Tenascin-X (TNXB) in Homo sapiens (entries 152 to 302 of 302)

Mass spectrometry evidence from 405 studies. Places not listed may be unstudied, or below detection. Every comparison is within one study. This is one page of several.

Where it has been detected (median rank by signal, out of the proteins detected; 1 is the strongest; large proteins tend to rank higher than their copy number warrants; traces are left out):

* pancreas	rank 2400 of 5400 (4 studies, 780 to 4400)
* Ramos cells	rank 2700 of 6600 (1 study)
* vertebra bone marrow	rank 2400 of 5400 (1 study)
* articular chondrocytes	rank 2800 of 7200 (1 study)
* exocrine pancreas	rank 2800 of 6700 (1 study)
* endometrium	rank 2200 of 4000 (1 study)
* blood platelets	rank 2200 of 4100 (1 study)
* skull	rank 2300 of 4200 (2 studies, 1900 to 2800)
* mammary xenograft tumor (Homo sapiens with Mus musculus)	rank 3200 of 8100 (1 study)
* dermal fibroblasts	rank 2800 of 5800 (4 studies, 1800 to 4000)
* skull bone marrow	rank 2400 of 4300 (1 study)
* vertebra	rank 2800 of 5700 (1 study)
* colorectal adenoma	rank 2800 of 5200 (2 studies, 2000 to 3500)
* olfactory mucosa	rank 2200 of 3300 (1 study)
* temporal cortex	rank 3000 of 5300 (1 study)
* colon goblet cells	rank 3400 of 6800 (1 study)
* pelvis	rank 3100 of 5400 (1 study)
* substantia nigra	rank 3100 of 5200 (1 study)
* head and neck squamous cell carcinoma tumor	rank 4400 of 9200 (1 study)
* hippocampus	rank 3300 of 5300 (1 study)
* CA1 region of hippocampus	rank 3400 of 5300 (1 study)
* cerebral cortex	rank 3300 of 4700 (2 studies, 1900 to 4600)
* SNU-387 cells	rank 3800 of 6300 (2 studies, 2900 to 4700)
* LS1034 cells	rank 4400 of 7900 (1 study)
* cultured adipocytes	rank 3800 of 6000 (1 study)
* choroid plexus organoids	rank 4100 of 6300 (1 study)
* liver spheroids	rank 4100 of 5900 (1 study)
* pancreatic islets	rank 4500 of 6900 (1 study)
* lentoid bodies	rank 5200 of 8700 (1 study)
* glioblastoma	rank 5200 of 8300 (2 studies, 3500 to 7000)

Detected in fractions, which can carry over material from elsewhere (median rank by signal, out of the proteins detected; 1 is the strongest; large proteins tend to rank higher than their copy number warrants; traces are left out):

* palmar fascia, culture medium	rank 1 of 140 (1 study)
* aortic valve, core matrisome extract	rank 3 of 740 (1 study)
* skin, soluble ECM extract	rank 10 of 700 (1 study)
* skin, cellular extract	rank 16 of 1500 (1 study)
* aorta, heparin cation exchange peak	rank 44 of 1900 (1 study)
* dermis, salt-extractable matrix	rank 31 of 640 (1 study)
* palmar fascia, decellularized extracellular matrix	rank 26 of 430 (1 study)
* articular cartilage explants, culture medium	rank 33 of 460 (1 study)
* placenta, extracellular matrix	rank 52 of 1100 (1 study)
* anterior tibialis tendon, interfascicular matrix	rank 19 of 110 (1 study)
* cerebral cortex, microvessels	rank 150 of 6100 (1 study)
* adipose-derived mesenchymal stromal cells, culture medium	rank 120 of 3500 (2 studies, 15 to 220)
* left ventricle, extracellular matrix	rank 28 of 190 (1 study)
* omentum, extracellular matrix	rank 70 of 730 (1 study)
* amniotic epithelial cells, culture medium	rank 80 of 890 (1 study)
* lung, extracellular matrix	rank 54 of 320 (1 study)
* amniotic fluid, depleted of abundant proteins (Homo sapiens with Human cytomegalovirus)	rank 98 of 960 (1 study)
* cerebrospinal fluid, depleted of abundant proteins	rank 120 of 1400 (2 studies, 74 to 170)
* cerebrospinal fluid, extracellular vesicles	rank 130 of 1300 (1 study)
* stem cells from human exfoliated deciduous teeth, culture medium	rank 180 of 2100 (1 study)
* blood, depleted of abundant proteins	rank 110 of 710 (1 study)
* aorta, anion exchange late peak	rank 140 of 1200 (1 study)
* lung, insoluble fraction	rank 160 of 1400 (1 study)
* amniotic fluid, extracellular vesicles	rank 250 of 3400 (3 studies, 86 to 300)
* aorta, anion exchange early peak	rank 150 of 1200 (1 study)
* atherosclerotic plaque, culture medium	rank 98 of 470 (1 study)
* aorta, whole extract	rank 160 of 1200 (1 study)
* lung scaffold, decellularized extracellular matrix	rank 100 of 480 (1 study)
* ASC52telo cells, extracellular vesicles	rank 300 of 3700 (1 study)
* blood serum, depleted of abundant proteins	rank 160 of 960 (6 studies, 79 to 260)
* adipocytes, culture medium	rank 230 of 1600 (1 study)
* cancer-associated fibroblasts, culture medium	rank 120 of 440 (1 study)
* blood plasma, depleted of abundant proteins	rank 190 of 860 (15 studies, middle half 130 to 230)
* brain microvessels, microvessels	rank 300 of 1600 (1 study)
* blood plasma, extracellular vesicles	rank 280 of 1400 (2 studies, 110 to 450)
* liver, low-speed pellet	rank 460 of 3600 (1 study)
* cerebrospinal fluid, bead-enriched fraction	rank 230 of 880 (1 study)
* breast adipose tissue, extracellular vesicles	rank 550 of 2300 (1 study)
* urine, extracellular vesicles	rank 650 of 2800 (2 studies, 450 to 840)
* MCF-7 cells, extracellular vesicles	rank 590 of 2100 (1 study)
* angular gyrus, sarkosyl-insoluble fraction	rank 1100 of 7500 (1 study)

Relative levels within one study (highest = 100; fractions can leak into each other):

* adipose-derived mesenchymal stromal cells extracellular vesicles 100, adipose-derived mesenchymal stromal cells culture medium 50, dermal fibroblasts extracellular vesicles 11, dermal fibroblasts culture medium 2
* white adipose tissue 100, stromal vascular fraction 19, adipocytes 11
* gastric tumor stroma 100, gastric tumor tissue 33, gastric tumor tissue immune cells 30
* fractions of aorta: heparin cation exchange peak 100, anion exchange late peak 15, whole extract 10

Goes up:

* inflammatory cytokines (TNF-alpha, IL-6, sIL-6R) vs untreated, in culture medium of human articular cartilage explants: 3.8x (n=3, technical repeats)
* osteogenic induction for 14 days vs growth medium (day 0), mock control cells, in human ASC/TERT1 adipose-derived mesenchymal stem cells carrying an empty vector: quantified only in mock day 14 (n=3)
* MIS-C fully recovered vs MIS-C acute stage, in blood plasma of children: 2.8x (n=8)
* serum vs plasma, in blood serum from human donors vs blood plasma from human donors: 1.5x (n=72)
* 4 months after COVID-19 vs acute phase, in serum from human adults depleted of abundant proteins: 2.8x (n=16)
* 3 months postpartum vs third trimester of pregnancy, in serum from mothers in a mother-infant cohort: 1.6x (n=22)
* doxycycline-induced anti-PRSS35 shRNA vs anti-PRSS35 shRNA without doxycycline (DMSO), in extracellular matrix purified from cultured human dermal fibroblasts with inducible shRNA, treated with sorbitol: 2.2x (n=3)
* doxycycline-induced EWSR1-ERG knockdown vs untreated, in human EW-3 Ewing sarcoma cells with doxycycline-inducible EWSR1-ERG shRNA: 2.2x (n=3)
* SBDS siRNA vs AllStars control siRNA, 4 days, in human foreskin fibroblast line hFF: 1.7x (n=3)
* non-peripartum cardiomyopathy vs healthy donors, in left ventricular myocardium of adult women: 1.5x (n=4)
* severe alcohol-related hepatitis vs healthy liver, in RIPA-soluble protein fraction of human liver tissue: 6.4x (n=11)
* alcohol-related cirrhosis vs healthy liver, in RIPA-soluble protein fraction of human liver tissue: 4.9x (n=11)
* severe alcohol-related hepatitis vs healthy liver, in RIPA-insoluble protein fraction of human liver tissue: 3.9x (n=11)
* crenolanib vs PDGFB, in conditioned medium of human pancreatic stellate cells: 1.8x (n=3)
* PC3 prostate cancer cells vs benign RWPE-1 cells, both in MEM, in human PC3 prostate cancer cells vs human RWPE-1 benign prostate epithelial cells: quantified only in PC3 (n=3)
* 10 µM TCBPA vs DMSO (8 days), in in vitro differentiated human SGBS adipocytes: 1.5x (n=4)
* recipients 1 year after transplantation vs donors before transplantation, in urine of people in living kidney transplantation: 1.9x (n=4)

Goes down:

* gefitinib (48 h) vs untreated, both with BCL6 siRNA, in human A431 epidermoid carcinoma cells: 1.7x (n=3)
* adrenocortical tumour vs normal adrenal tissue, in adrenal gland tissue from children: 11x (n=32)
* about 26 weeks vs about 20 weeks of gestation, in albumin-depleted amniotic fluid from pregnant women: 1.6x (n=7)
* about 31-33 weeks vs about 20 weeks of gestation, in albumin-depleted amniotic fluid from pregnant women: 2.3x (n=7)
* biliary atresia vs healthy controls, in blood plasma of infants: 1.7x (n=9)
* COVID-19 pneumonia vs healthy donors, in Top14 abundant-protein-depleted blood plasma from adult humans: 2.1x (n=10)
* rare dermatological genetic disease patients vs control patients, in blood plasma from adult human patients with a rare dermatological genetic disease vs blood plasma from adult human control patients: 1.8x (n=5)
* subacute spinal cord injury vs uninjured, in blood plasma of adult humans: 1.7x (n=15)
* COVID-19 patients vs healthy controls, in high-abundance-protein-depleted serum from adult humans: 1.5x (n=7)
* triple-negative breast tumor vs matched adjacent non-tumor tissue, in surgically resected breast tissue from patients with triple-negative breast cancer: 9.5x (n=9)
* oral squamous cell carcinoma vs normal-looking adjacent mucosa, in buccal mucosa tissue of human patients: quantified only in normal control (n=4)
* 0.1% blood spike-in vs no blood, in cerebrospinal fluid from human donors: 1.6x (n=4)
* 1% blood spike-in vs no blood, in cerebrospinal fluid from human donors: 17x (n=4)
* colon tumour vs non-tumour mucosa, in extracellular vesicles isolated from the interstitium of human colon tissue: 5.8x (n=10)
* primary colorectal cancer tumour vs normal colon tissue, in formalin-fixed paraffin-embedded tissue from colorectal cancer patients: 6.6x (n=16)
* primary colorectal carcinoma vs normal adjacent mucosa, in colon tissue of patients with metastatic colorectal cancer: 8.7x (n=4)
* colorectal cancer tumor vs adjacent normal tissue, in colon tissue from colorectal cancer patients: 16x (n=45)
* colorectal adenocarcinoma vs matched benign colonic mucosa, in colorectal adenocarcinoma tissue of colorectal cancer patients vs colonic mucosa of colorectal cancer patients: 8.4x (n=15)
* rosiglitazone vs solvent control, in adipocytes differentiated in culture from stromal vascular fraction cells of human subcutaneous adipose tissue: 2.2x (n=7)
* Barrett's esophagus vs normal esophagus, in esophageal biopsies from humans: 1.7x (n=5)
* iPSC 201B7 vs parental dermal fibroblasts, in human induced pluripotent stem cells 201B7 vs human dermal fibroblasts HDF1388 in culture: quantified only in Fibroblasts (n=3)
* hepatocellular carcinoma tumor vs adjacent non-tumor tissue, in liver tissue from patients with hepatocellular carcinoma: 7.4x (n=124)
* hepatocellular carcinoma tumor vs matched adjacent non-tumor tissue, in liver tissue of hepatocellular carcinoma patients: 9.6x (n=8)
* liver metastasis vs normal adjacent colon mucosa, in liver tissue of patients with metastatic colorectal cancer vs colon tissue of patients with metastatic colorectal cancer: 8.6x (n=4)
* hepatocellular carcinoma tumor vs adjacent non-tumorous liver, in immune cell-depleted cell pellets (tumor, hepatocyte and stromal cells) from liver tissue of patients with hepatocellular carcinoma: 9.3x (n=29)
* lung adenocarcinoma vs matched adjacent normal lung, in surgically resected lung tissue from lung adenocarcinoma patients: 3.7x (n=22)
* lung tumor vs normal tumor-adjacent tissue, in lung tissue of non-small cell lung cancer patients: 4.6x (n=25)
* large cell carcinoma vs adenocarcinoma, in early-stage non-small cell lung cancer tumours: 1.4x (n=22)
* palbociclib (7 days) vs DMSO, in serum-free culture medium of human MDA-MB-231 breast cancer cells: 1.7x (n=3)
* IGF1 supplementation vs none, day 3 of differentiation, in primary human myotubes differentiated in culture from skeletal muscle myoblasts in serum-free medium: 3.4x (n=4)
* IGF1 supplementation vs none, day 5 of differentiation, in primary human myotubes differentiated in culture from skeletal muscle myoblasts in serum-free medium: 3.9x (n=4)
* IGF1 supplementation vs none, day 7 of differentiation, in primary human myotubes differentiated in culture from skeletal muscle myoblasts in serum-free medium: 2.7x (n=4)
* IGF1 supplementation vs none, day 8 of differentiation, in primary human myotubes differentiated in culture from skeletal muscle myoblasts in serum-free medium: 2.3x (n=4); this study has 2 more such comparisons
* 2 days after wounding vs 1 day after wounding, in full-thickness skin biopsies from leg wounds of healthy older adults: 1.8x (n=14)
* 7 days after wounding vs 1 day after wounding, in full-thickness skin biopsies from leg wounds of healthy older adults: 2.7x (n=14)
* periprosthetic joint infection vs non-infectious arthroplasty failure, in sonicate fluid from arthroplasty components removed at revision surgery from people: 14x (n=24)
* postoperative leakage vs no leakage, day 1 after surgery, in postoperative abdominal drain fluid from patients after pancreatic surgery: 1.7x (n=14)
* CKD stage 5 vs healthy controls, in urine of adult people: 4.2x (n=6)
* CKD stage 5 vs CKD stage 1, in urine of adult people: 2.7x (n=9)
* fibroid vs myometrium, in uterine fibroid tissue from women undergoing surgery vs uterine myometrium tissue from women undergoing surgery for uterine fibroids: 1.5x (n=39)

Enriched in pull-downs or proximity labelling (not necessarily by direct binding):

* nanoparticle set A enrichment vs no nanoparticles, in human cerebrospinal fluid peptides in the flow-through of mixed-mode anion exchange glycopeptide enrichment: 6.6x (n=2)
* extracellular vesicles vs conditioned medium, in extracellular vesicles from primary human dermal fibroblasts cultured in serum-free medium vs conditioned medium of primary human dermal fibroblasts cultured in serum-free medium: 4.2x (n=3)
* EMC1-myc (Bpa variants) pull-down vs empty vector control, in anti-myc pull-downs from human HEK293T cells: 3x (n=4)

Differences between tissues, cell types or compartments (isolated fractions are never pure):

* amniotic mesenchymal stem cell medium vs amniotic epithelial cell medium, in Homo sapiens culture medium: quantified only in hAEC medium (n=3)
* heparin cation exchange peak vs protein extract, in guanidine-HCl extracts of thoracic aortic aneurysm tissue from patients: 9.7x higher (n=4)
* isolated cerebral vessels vs bulk cortical tissue, in cortical brain tissue of healthy adult humans: 3.5x higher (n=4)
* extracellular vesicles vs input CSF, in Homo sapiens cerebrospinal fluid: 2.3x higher (n=2, technical repeats)
* dermal fibroblasts vs adipose-derived stromal cells, in Homo sapiens culture medium: 18x lower (n=3)
* epithelium overlying fibroblastic foci vs IPF alveoli, in laser-capture microdissected formalin-fixed lung tissue from humans: 5.1x lower (n=11)
* fibroblastic foci vs IPF alveoli, in laser-capture microdissected formalin-fixed lung tissue from humans: 2.9x higher (n=12)
* tumor cell regions vs cancer-associated fibroblast regions, in Homo sapiens: 2.8x lower (n=3)
* inner foreskin vs outer foreskin, in Homo sapiens: 1.6x lower (n=26)
* left atrium vs left ventricle, in human heart tissue biopsies from patients undergoing mitral valve surgery: 3.3x higher (n=3)
* blood vessels vs alveoli, in laser-microdissected formalin-fixed paraffin-embedded lung sections from people with idiopathic pulmonary fibrosis: 2.3x higher (n=3)
* islets vs exocrine tissue, non-pregnant, in Homo sapiens: 1.9x lower (n=6)
* tumor cell compartment vs stroma compartment, primary tumor, in Homo sapiens: quantified only in Primary stroma (n=12)
* visceral vs subcutaneous adipose tissue, in Homo sapiens: 2.8x higher (n=32)
* whole adipose tissue vs stromal vascular fraction, in Homo sapiens: 5.4x higher (n=7)

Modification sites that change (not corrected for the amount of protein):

* S3436 and/or S3439 and/or T3440 phosphorylation (P22105): DYRK1B-SFB overexpression (doxycycline, 36 h) vs DYRK1B control line, in human RPE1 epithelial cells: 1.7x higher (n=2)